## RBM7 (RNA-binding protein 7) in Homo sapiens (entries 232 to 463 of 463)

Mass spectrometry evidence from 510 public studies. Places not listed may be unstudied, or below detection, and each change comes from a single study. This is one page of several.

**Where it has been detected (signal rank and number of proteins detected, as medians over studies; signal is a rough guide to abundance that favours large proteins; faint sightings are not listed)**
HPNE cells [no. 3400 of 4900 (1 study)]
colon goblet cells [no. 4000 of 6800 (1 study)]
293T cells (Homo sapiens with Severe acute respiratory syndrome coronavirus 2) [no. 4200 of 7600 (1 study)]
NT2-D1 cells [no. 3400 of 4800 (1 study)]
iPSC-derived macrophages [no. 4700 of 9100 (1 study)]
MelJuSo cells [no. 4000 of 6700 (1 study)]
aortic endothelial cells [no. 4500 of 8600 (1 study)]
naive T cells [no. 3600 of 5400 (1 study)]
iPSC-derived astrocytes [no. 3800 of 6100 (2 studies, 2900 to 4700)]
293T cells [no. 4300 of 7600 (1 study)]
MM6 cells [no. 3800 of 5900 (1 study)]
medulloblastoma [no. 4300 of 7700 (2 studies, 4300 to 4400)]
MV4-11 cells [no. 4100 of 7000 (4 studies, 2800 to 4700)]
NCI-H1975 cells [no. 4400 of 7900 (1 study)]
UT-7 cells [no. 3800 of 5900 (1 study)]
ovarian tumor [no. 4500 of 8100 (2 studies, 4000 to 5000)]
LS1034 cells [no. 4400 of 7900 (1 study)]
cancer-associated fibroblasts [no. 4100 of 6700 (2 studies, 3900 to 4200)]
HUVEC [no. 4600 of 8500 (3 studies, 3000 to 4700)]
transplanted colon organoids [no. 4100 of 6700 (1 study)]
RCC4 cells [no. 4000 of 6300 (1 study)]
SET-2 cells [no. 3800 of 5900 (1 study)]
Huh7 cells (Homo sapiens with Severe acute respiratory syndrome coronavirus 2) [no. 4400 of 7600 (1 study)]
SD-1 cells [no. 3800 of 5700 (1 study)]
A549-ACE2 cells [no. 3800 of 5700 (1 study)]
PL-21 cells [no. 3800 of 5700 (1 study)]
iPSC-derived neural cells [no. 4600 of 8300 (1 study)]
lung endothelial cells [no. 4700 of 8500 (1 study)]
DKFZ-BT40 cells [no. 3800 of 5600 (1 study)]
Mono-Mac-6 cells [no. 3900 of 6000 (1 study)]
pelvis [no. 3700 of 5400 (1 study)]
Huh7 cells [no. 4400 of 7600 (7 studies, 3000 to 6200)]
KG-1 cells [no. 3900 of 6000 (1 study)]
JJN-3 cells [no. 4700 of 8400 (1 study)]
jejunal enterocytes [no. 4000 of 6200 (1 study)]
pleura [no. 3800 of 5500 (1 study)]
lentoid bodies [no. 4800 of 8700 (1 study)]
Huh7 cells (Homo sapiens with MERS coronavirus) [no. 4200 of 6900 (1 study)]
OCI-AML5 cells [no. 3900 of 5900 (1 study)]
OCI-AML2 cells [no. 4000 of 6100 (1 study)]
iPSC-derived neuronal cells [no. 4500 of 7600 (1 study)]
vertebra [no. 3900 of 5700 (1 study)]
fibroblasts (Homo sapiens with human cytomegalovirus) [no. 4200 of 6600 (1 study)]
SIG-M5 cells [no. 4000 of 5800 (1 study)]
COR-L24 cells [no. 4800 of 8500 (1 study)]
lung [no. 5200 of 9800 (2 studies, 5000 to 5400)]
OCI-AML3 cells [no. 4100 of 6000 (1 study)]
lung tumor [no. 4400 of 6800 (2 studies, 4200 to 4500)]
OV81.2 cells [no. 4500 of 7200 (1 study)]
pancreas [no. 4200 of 6400 (1 study)]
A-498 cells [no. 4600 of 7400 (1 study)]
TT cells [no. 4800 of 8100 (1 study)]
monocyte-derived macrophages [no. 4200 of 6300 (2 studies, 4000 to 4500)]
OCI-Ly1 cells [no. 4800 of 7900 (1 study)]
NCI-H292 cells [no. 4200 of 6000 (1 study)]
glioblastoma cells [no. 4600 of 7200 (1 study)]
iPSC-derived midbrain progenitor cells [no. 4400 of 6700 (1 study)]
GAMG cells [no. 4700 of 7400 (1 study)]
melanoma cells [no. 4700 of 7400 (1 study)]
liver endothelial cells [no. 5000 of 8400 (1 study)]
AsPC-1 cells [no. 4500 of 6700 (1 study)]
HEK293 Flp-In cells [no. 5100 of 8400 (1 study)]
blood outgrowth endothelial cells [no. 5000 of 8300 (1 study)]
jejunal enteroids [no. 4600 of 6700 (1 study)]
Ishikawa cells [no. 4600 of 6800 (1 study)]
iPSC-derived endothelial cells [no. 4600 of 6700 (1 study)]
metastatic pancreatic ductal adenocarcinoma tumor [no. 4800 of 7000 (1 study)]
1321N1 cells [no. 5900 of 11000 (1 study)]
cardiac endothelial cells [no. 5200 of 8400 (1 study)]
LX-2 cells [no. 5000 of 7300 (2 studies, 4900 to 5000)]
microglia [no. 4900 of 7200 (1 study)]
endothelial colony forming cells [no. 5300 of 8300 (1 study)]
IMR-90 cells [no. 5200 of 7500 (1 study)]
SK-MEL-28 cells [no. 6300 of 11000 (1 study)]
colorectal tumor [no. 6100 of 10000 (1 study)]
RC-K8 cells [no. 5500 of 7800 (1 study)]
kidney tubular epithelial cells [no. 6000 of 9200 (1 study)]
head and neck squamous cell carcinoma tumor [no. 6200 of 9200 (1 study)]
PSN1 cells [no. 6200 of 8900 (1 study)]

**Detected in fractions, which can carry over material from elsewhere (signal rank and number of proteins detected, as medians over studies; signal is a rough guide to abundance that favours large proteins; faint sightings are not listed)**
naive pluripotent stem cells, chromatin [no. 680 of 5600 (1 study)]
U2OS cells, microtubule-enriched residue [no. 680 of 2800 (1 study)]
RPE1 cells, chromatin [no. 990 of 4600 (1 study)]
foreskin fibroblasts, nucleus [no. 1200 of 4500 (1 study)]
MDA-MB-231 cells, nucleus [no. 1300 of 4600 (1 study)]
HEK293F cells, nucleus [no. 1400 of 5100 (1 study)]

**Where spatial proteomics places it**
nucleus [U2OS cells, NCI-H1975 cells, NCI-H727 cells, Flp-In 293 cells, HEK293 cells]
high-density nucleosol, including ribosome [HCC827 cells, MCF7 cells, U251 cells]

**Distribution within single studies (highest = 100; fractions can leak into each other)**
SUM149PT cells 100, BT-20 cells 88, CAL-51 cells 71, HCC38 cells 66, down to MCF7 cells 42
HT-29 cells 100, induced pluripotent stem cells 63, RKO cells 44
Kasumi-1 cells 100, PLB-985 cells 96, ML-2 cells 92, ME-1 cells 90, down to SIG-M5 cells 41
KYSE-270 cells 100, SU.86.86 cells 67, COR-L24 cells 51, TT cells 42
HLE cells 100, HLF cells 90, SNU-387 cells 86, HepG2 cells 74, down to Huh7 cells 44
BLM cells 100, K562 cells 99, NCI-H2030 cells 71, Jurkat cells 71, down to MCF7 cells 24
HLE cells 100, PH5CH-LTm cells 97, HLF cells 89, SNU-387 cells 84, down to Huh7 cells 44

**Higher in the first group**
human A375 melanoma cells | CR-1-31-B (10 nM, 36 h) vs DMSO | 1.5× (n=4)
crude chromatin fraction of human HEK293 cells | heat shock vs control | 1.7× (n=3)
urea-soluble insoluble fraction of human HEK293 cells transfected with huntingtin exon 1 constructs | Httex1 72Q vs Httex1 16Q | 2.1× (n=3)
human FreeStyle 293-F (HEK293) suspension cells | AAV5 triple transfection (72 h) vs mock transfection | 1.7× (n=3)
human HEK293T cells | cPDS vs untreated | 1.6× (n=5)
human HFF-1 foreskin fibroblasts | HCMV infection (72 h) vs mock, in wild-type cells | 1.6× (n=4)
human HFFF-TERT telomerase-immortalised foreskin fibroblasts | MVA infection with cytosine arabinoside (18 h) vs mock-infected | 1.4× (n=2)
human induced pluripotent stem cells 201B7 vs human dermal fibroblasts HDF1388 in culture | iPSC 201B7 vs parental dermal fibroblasts | 2.7× (n=3)
human Ff-I01 iPSCs differentiated into hepatocyte-like cells in 2D culture | day 4 of differentiation vs day 0 iPSCs | 1.5× (n=2)
human Ff-I01 iPSCs differentiated into hepatocyte-like cells in 2D culture | day 7 of differentiation vs day 0 iPSCs | 1.5× (n=3)
human Ff-I01 iPSCs differentiated into hepatocyte-like cells in 2D culture | day 17 of differentiation vs day 0 iPSCs | 1.6× (n=2)
human K029A melanoma cells | chronic BRAF-inhibitor resistant vs parental, both DMSO-treated | 1.4× (n=3)
conditioned medium of human LX-2 hepatic stellate cell line | TGF-β1 vs untreated | 2.4× (n=4)
human MDA-MB-231 breast cancer cells | NEDD4 siRNA knockdown vs control siRNA | 1.5× (n=3)
human MDA-MB-468 breast cancer cells | CD44 siRNA knockdown vs control | 1.5× (n=3)
human OE33 oesophageal adenocarcinoma cells | radioresistant OE33R vs parental radiosensitive OE33P | 1.6× (n=4)
in vitro differentiated human SGBS adipocytes | 10 µM TBBPA vs DMSO (4 days) | 1.7× (n=4)
in vitro differentiated human SGBS adipocytes | 10 µM TBBPA vs DMSO (8 days) | 1.7× (n=4)
human SH-SY5Y neuroblastoma cells | differentiated vs undifferentiated, wild type | 1.5× (n=3)

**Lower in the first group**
human 1BR3-hTERT immortalized fibroblasts | 6 Gy irradiation (48 h) vs untreated, in PBRM1 knockout cells | 1.4× (n=2)
human 22Rv1 prostate cancer cells vs human RWPE-1 benign prostate epithelial cells | 22Rv1 prostate cancer cells vs benign RWPE-1 cells, both in MEM | 1.6× (n=3)
human A549 cells | PR8 wild-type influenza A virus infection vs mock | quantified only in mock (n=6)
brain organoids derived from human induced pluripotent stem cells | prototypic OROV BeAn infection vs mock | 2.7× (n=3)
brain organoids derived from human induced pluripotent stem cells | novel reassortant OROV infection vs mock | 2× (n=3)
human HL-60 clone 15 cells | sodium butyrate plus IL-5 (5 days) vs undifferentiated | 1.5× (n=4)
NP-40-insoluble fraction of human IMR90 lung fibroblasts | replicative senescent vs proliferative | 1.6× (n=4)
NP-40-insoluble fraction of human IMR90 lung fibroblasts | replicative senescent vs proliferative, both ATP-supplemented | 1.5× (n=4)
NP-40-soluble fraction of human IMR90 lung fibroblasts | replicative senescent vs proliferative | 1.5× (n=4)
total lysate of human IMR90 lung fibroblasts | replicative senescent vs proliferative | 1.5× (n=4)
proliferative early-passage human IMR90 lung fibroblasts | Inflachromene (5 days) vs untreated | 1.6× (n=3)
proliferative early-passage human IMR90 lung fibroblasts | serum starvation (0.01% FBS, 1 day) vs complete medium | 1.5× (n=3)
human hiPSC-derived Ngn2-induced neurons vs human hiPSCs | Ngn2-induced neurons (18 days) vs hiPSCs | 7.9× (n=2)
H9 human embryonic stem cells differentiating into induced neurons by NGN2 induction | day 6 vs day 0 of neuronal differentiation | 1.4× (n=2)
H9 human embryonic stem cells differentiating into induced neurons by NGN2 induction | day 8 vs day 0 of neuronal differentiation | 1.4× (n=2)
H9 human embryonic stem cells differentiating into induced neurons by NGN2 induction | day 10 vs day 0 of neuronal differentiation | 1.5× (n=2)
H9 human embryonic stem cells differentiating into induced neurons by NGN2 induction | day 12 vs day 0 of neuronal differentiation | 1.5× (n=2)
human iPSC-derived cells carrying doxycycline-inducible NGN2, cultured feeder-free | day 7 of neuronal induction vs undifferentiated iPSCs | 2.8× (n=3)
human iPSC-derived cells carrying doxycycline-inducible NGN2, cultured feeder-free | day 14 of neuronal induction vs undifferentiated iPSCs | 3× (n=3)
human KOLF2.1J iPSCs differentiated into neurons in culture | day 7 of neuronal differentiation vs undifferentiated iPSCs | 2× (n=5)
human KOLF2.1J iPSCs differentiated into neurons in culture | day 10 of neuronal differentiation vs undifferentiated iPSCs | 2.4× (n=5)
human KOLF2.1J iPSCs differentiated into neurons in culture | day 14 of neuronal differentiation vs undifferentiated iPSCs | 3.3× (n=5)
human KOLF2.1J iPSCs differentiated into neurons in culture | day 21 of neuronal differentiation vs undifferentiated iPSCs | 3.8× (n=5)
human KOLF2.1J iPSCs differentiated into neurons in culture | day 28 of neuronal differentiation vs undifferentiated iPSCs | 4.6× (n=5)
immortalized human KM155C25 skeletal muscle satellite cells | differentiation day 3 (72 h) vs proliferating myoblasts (day -1) | 1.3× (n=3)
immortalized human KM155C25 skeletal muscle satellite cells | differentiation day 4 (96 h) vs proliferating myoblasts (day -1) | 1.4× (n=3)
human MDA-MB-231 breast cancer cells | CD44 siRNA knockdown vs control | 1.5× (n=3)
human MDA-MB-231 breast cancer cells | palbociclib (7 days) vs DMSO, in serum-containing medium | 2.1× (n=2)
human MDA-MB-231 breast cancer cells | palbociclib (7 days) vs DMSO, serum-free medium for the last 24 h | 1.9× (n=3)
human MDA-MB-231 triple-negative breast cancer cells | radioresistant vs parental (radiosensitive) | 2.1× (n=3)
human PC3 prostate cancer cells vs human RWPE-1 benign prostate epithelial cells | PC3 prostate cancer cells vs benign RWPE-1 cells, both in MEM | 1.9× (n=3)
human ReNcell neural stem cells differentiated into neurons | day 8 vs day 0 of neuronal induction, 2D culture | 1.8× (n=2)
human ReNcell neural stem cells differentiated into neurons | day 18 vs day 0 of neuronal induction, 2D culture | 1.8× (n=2)
human SH-SY5Y neuroblastoma cells | differentiation for 10 days vs undifferentiated, wild type | 1.5× (n=3)
human SUM159 breast cancer cells | MZ1-resistant vs parental | 3.2× (n=4)
human THP-1 cells | Semliki Forest virus infection vs mock | 2.2× (n=4)
human U251 glioblastoma cells under continuous temozolomide treatment | temozolomide for 10 days vs untreated | 1.6× (n=5)
chromatin fraction of human U2OS cells | H2O2 (60 min) vs untreated | 2.6× (n=4)
human WI-38 fibroblast cells | aging vs control | 2.5×

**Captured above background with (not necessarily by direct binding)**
StcE E447D mucin pull-downs from human Capan-2 pancreatic cancer cell lysate vs human Capan-2 pancreatic cancer cell lysate | StcE E447D pull-down vs unenriched lysate | 33× (n=3)
anti-CK1α immunoprecipitates from human cultured cells | wild-type (2 h) CK1α pull-down vs CK1α knockout | 3.1× (n=4)
anti-EZH2 pull-downs from human DIPG007 diffuse midline glioma cells vs anti-IgG control pull-downs from human DIPG007 diffuse midline glioma cells | EZH2 pull-down vs IgG control | quantified only in EZH2 IP (n=3)
tagged-bait pull-downs from human Flp-In T-REx 293 cells | ADAR1 p110 wild-type bait vs GFP control bait, no interferon | quantified only in p110 WT untreated (n=3)
tagged-bait pull-downs from human Flp-In T-REx 293 cells | ADAR1 p110 wild-type bait vs GFP control bait, interferon treated | quantified only in p110 WT IFN (n=3)
chromatin immunoprecipitates from doxycycline-induced human H9-TCF7L1 embryonic stem cells | anti-FLAG (FLAG-TCF7L1) pull-down vs IgG control | quantified only in FLAG-TCF7L1 (n=3)
anti-V5 pull-downs from human HAP1 cells | GSE1-V5 pull-down vs untagged control pull-down, both etoposide-treated | quantified only in GSE1-V5 etoposide (n=3)
biotinylated RNA oligonucleotide pull-downs from nuclear extract of human HEK293 cells | PTBP1 decoy oligonucleotide pull-down vs scrambled oligonucleotide pull-down | 7.4× (n=3)
streptavidin pull-downs from human HEK293 cells | BirA*Flag-tLT330 pull-down vs BirA*Flag alone | 2.8× (n=3)
streptavidin pull-downs from human HEK293 cells | tLT330-BirA*Flag pull-down vs BirA*Flag alone | 3.8× (n=3)
endogenous immunopurifications from human HEK293A cells | YAP1 antibody IP in parental cells vs YAP1 antibody IP in YAP1 knockout cells | 3.2× (n=3)
streptavidin pull-downs of biotinylated proteins from human HEK293T cells expressing BioID-Myc constructs | BioID-Myc-EYA4 pull-down vs BioID-Myc alone | 2.8× (n=4)
anti-HA pull-downs from human HepG2-NTCP cells transfected with empty vector or HA-tagged hepatitis B virus core protein | HBc-HA pull-down vs empty vector control pull-down | quantified only in HBc-HA (n=3)
streptavidin bead pull-downs from lysate of human INA-6 myeloma cells | probe BG135 pull-down vs control beads | quantified only in probe BG135 (n=3)
StcE E447D mucin pull-downs from human K562 leukemia cell lysate vs human K562 leukemia cell lysate | StcE E447D pull-down vs unenriched lysate | 36× (n=3)
immunoprecipitates from human Kasumi-1 acute myeloid leukemia cells | anti-USP15 IP vs IgG IP, both after mitomycin C | quantified only in USP15 IP, MMC (n=4)
anti-GFP pull-downs from human MDA-MB-231 cells expressing SRSF7-GFP vs anti-GFP pull-downs from human MDA-MB-231 cells expressing GFP | SRSF7-GFP pull-down vs GFP alone, both with DMSO-free untreated cells | 3.6× (n=4)
anti-IgG, anti-CXXC1 and anti-SETD1 immunoprecipitations from human multiple myeloma cells | CXXC1 pull-down vs IgG control | quantified only in CXXC1 IP (n=4)
anti-EVI1 immunoprecipitates from nuclear lysates of human MUTZ3 cells vs IgG control immunoprecipitates from nuclear lysates of human MUTZ3 cells | EVI1 IP vs IgG IP, in 4x PLASS control cells | quantified only in EVI1 IP PLASS (n=3)
anti-EVI1 immunoprecipitates from nuclear lysates of human MUTZ3 cells vs IgG control immunoprecipitates from nuclear lysates of human MUTZ3 cells | EVI1 IP vs IgG IP, in 4x PLDLS cells | quantified only in EVI1 IP PLDLS (n=3)
nucleic acid affinity pull-downs from lysates of human THP-1 cells | poly(I:C) vs poly(C) | 2.9× (n=4)
anti-HA pull-downs of the chromatin fraction from human U2OS SPT6-AID cells | HA-RPB3 pull-down vs untagged control pull-down | 2.2× (n=3)
streptavidin pull-downs from human U2OS Flp-In T-REx cells expressing TurboID fusions, induced with tetracycline for 24 h | TurboID-Δ133p53α pull-down vs TurboID alone | 3.7× (n=3)
streptavidin pull-downs from human U2OS Flp-In T-REx cells expressing TurboID fusions, induced with tetracycline for 24 h | TurboID-Δ133p53β pull-down vs TurboID alone | 3.1× (n=3)

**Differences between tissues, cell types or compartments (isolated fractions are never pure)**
Homo sapiens CD4+ T cells | nucleus vs cytosol, resting cells | 4.1× higher (n=3)
Homo sapiens | foreskin fibroblasts vs HS980 embryonic stem cells | 1.3× lower (n=3)
Homo sapiens foreskin fibroblasts | nuclear vs cytoplasmic fraction, mock-infected | quantified only in Nucleus mock (n=3)
Homo sapiens HEK293F cells | nuclear fraction vs cytoplasmic fraction | quantified only in nucleus input (n=4)
Homo sapiens | HLE cells vs PH5CH hepatocytes | 1.5× higher (n=3)
Homo sapiens | HT-29 cells vs iPSCs | 1.6× higher (n=3)
Homo sapiens | HUVECs vs iPSCs | 2× lower (n=3)
Homo sapiens iPSC-derived cortical neurons | neurites vs somata, wild-type ZNF804A | 2.5× lower (n=5)
Homo sapiens | PC3 vs 22RV1 cells, both vehicle controls in full medium | 2.5× lower (n=2)
Homo sapiens | RKO cells vs iPSCs | 1.4× lower (n=3)
Homo sapiens | SCC-25 cells vs HSC-6 cells | 1.6× lower (n=3)

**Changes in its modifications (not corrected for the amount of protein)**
S136 phosphorylation (Q9Y580): human A549 cells | HBSS starvation (1 h) vs fed DMEM | 3.9× higher (n=6)
S136 phosphorylation (Q9Y580): human A549-ACE2 cells | SARS-CoV-2 infection (24 h) vs mock | 1.6× higher (n=3)
S136 phosphorylation (Q9Y580): human BT-474 cells | 10% serum (10 min) vs untreated | 3.5× higher (n=4)
S136 phosphorylation (Q9Y580): human cardiac myocytes (HCM) in culture | 10% serum (10 min) vs untreated | 3.4× higher (n=4)
S136 phosphorylation (Q9Y580): human coronary artery endothelial cells in culture | VEGFA (5 min) vs untreated | 3.3× higher (n=4)
S136 phosphorylation (Q9Y580): human coronary artery endothelial cells in culture | VEGFA (15 min) vs untreated | 12× higher (n=4)
S136 phosphorylation (Q9Y580): human DLD-1 cells | 10% serum (10 min) vs untreated | 5× higher (n=4)
S136 phosphorylation (Q9Y580): human HaCaT cells | 10% serum (10 min) vs untreated | 5.3× higher (n=4)
S136 phosphorylation (Q9Y580): human Jurkat T cells | activation for 6 h vs unstimulated | 1.8× lower (n=3)
S136 phosphorylation (Q9Y580): human Jurkat T cells | activation for 18 h vs unstimulated | 2.9× lower (n=3)
S136 phosphorylation (Q9Y580): human liver cancer cells | PIM3 overexpression vs control | 1.8× lower (n=3)
S136 phosphorylation (Q9Y580): human MDA-MB-231 breast cancer cells | PPP1R9B knockout vs parental cells | 4.9× lower (n=3)
S136 phosphorylation (Q9Y580): human MIA PaCa-2 pancreatic cancer cells | MRTX1257 (24 h) vs DMSO | 1.7× higher (n=4)
S136 phosphorylation (Q9Y580): human ML-1 cells | 10% serum (10 min) vs untreated | 3.6× higher (n=4)
S136 phosphorylation (Q9Y580): human PANC-1 pancreatic carcinoma cells | vvDD-IL2 vaccinia virus infection vs mock | 1.8× higher (n=4)
S136 phosphorylation (Q9Y580): human retinal pigment epithelial cells | USP7 inhibitor (2 h) vs untreated | 1.5× higher (n=3)
S136 phosphorylation (Q9Y580): human retinal pigment epithelial cells | USP7 inhibitor (4 h) vs untreated | 1.5× higher (n=2)
S136 phosphorylation (Q9Y580): human RPE-1 retinal pigment epithelial cells | DYRK1A(WT)-SFB overexpression vs parental | 2.7× lower (n=4)
S136 phosphorylation (Q9Y580): human RPE-1 retinal pigment epithelial cells | kinase-dead DYRK1A(K188R)-SFB vs wild-type DYRK1A-SFB overexpression | 2.4× higher (n=4)
S136 phosphorylation (Q9Y580): differentiated human SGBS adipocytes at day 12 | 2 µM rosiglitazone vs solvent control | 1.7× lower (n=4)
S136 phosphorylation (Q9Y580): human skin-derived mast cells cultured from skin | SCF (8 min) vs untreated | 27× higher (n=3)
S136 phosphorylation (Q9Y580): human SW-480 colorectal adenocarcinoma cells | LB-100 (4 µM, 12 h) vs untreated | 2× higher (n=4)
S136 phosphorylation (Q9Y580): human WTC11 induced pluripotent stem cells in pluripotency medium | hypertonic shock for 5 min vs untreated control | 24× higher (n=4)
S137 phosphorylation (Q9Y580): human BL-2 Burkitt lymphoma cells | 30 min anti-IgM stimulation vs unstimulated, both with DMSO solvent | 2.8× lower (n=2)
S137 phosphorylation (Q9Y580): human retinal pigment epithelial cells | USP7 inhibitor (2 h) vs untreated | 2.2× higher (n=3)
S137 phosphorylation (Q9Y580): human retinal pigment epithelial cells | USP7 inhibitor (4 h) vs untreated | 2.1× higher (n=2)
S137 phosphorylation (Q9Y580): human retinal pigment epithelial cells | okadaic acid vs untreated | 2.1× higher (n=3)
S137 phosphorylation (Q9Y580): human SW-480 colorectal adenocarcinoma cells | LB-100 (4 µM, 12 h) vs untreated | 1.8× higher (n=4)
S137 phosphorylation (Q9Y580): human U2OS osteosarcoma cells | ionizing irradiation vs untreated, urea lysis | 1.8× lower (n=3)
S137 phosphorylation (Q9Y580): human U2OS osteosarcoma cells | ionizing irradiation vs untreated, RNA-Bee lysis | 1.9× lower (n=3)
S155 phosphorylation (Q9Y580): human retinal pigment epithelial cells | USP7 inhibitor (2 h) vs untreated | 2.7× higher (n=3)
S155 phosphorylation (Q9Y580): human retinal pigment epithelial cells | USP7 inhibitor (4 h) vs untreated | 2.7× higher (n=2)
S155 phosphorylation (Q9Y580): human retinal pigment epithelial cells | okadaic acid vs untreated | 3.9× higher (n=3)
S204 phosphorylation (Q9Y580): human BL-2 Burkitt lymphoma cells | 30 min anti-IgM stimulation vs unstimulated, both with DMSO solvent | 1.6× higher (n=2)
S204 phosphorylation (Q9Y580): human BT-474 cells | 10% serum (10 min) vs untreated | 82× higher (n=4)
S204 phosphorylation (Q9Y580): human cardiac myocytes (HCM) in culture | 10% serum (10 min) vs untreated | 19× higher (n=4)
S204 phosphorylation (Q9Y580): human DLD-1 cells | 10% serum (10 min) vs untreated | 27× higher (n=4)
S204 phosphorylation (Q9Y580): human HaCaT cells | 10% serum (10 min) vs untreated | 120× higher (n=4)
S204 phosphorylation (Q9Y580): human HepG2 cells | 10% serum (10 min) vs untreated | 2.2× higher (n=4)
S204 phosphorylation (Q9Y580): human liver cancer cells | PIM3 overexpression vs control | 1.9× lower (n=3)
S204 phosphorylation (Q9Y580): human MIA PaCa-2 cells | 10% serum (10 min) vs untreated | 1.6× higher (n=4)
S204 phosphorylation (Q9Y580): human ML-1 cells | 10% serum (10 min) vs untreated | 3.5× higher (n=4)
S204 phosphorylation (Q9Y580): human PANC-1 pancreatic carcinoma cells | vvDD-IL2 vaccinia virus infection vs mock | 2.1× higher (n=4)
S204 phosphorylation (Q9Y580): human retinal pigment epithelial cells | USP7 inhibitor (2 h) vs untreated | 1.3× higher (n=3)
S204 phosphorylation (Q9Y580): human retinal pigment epithelial cells | okadaic acid vs untreated | 1.5× higher (n=3)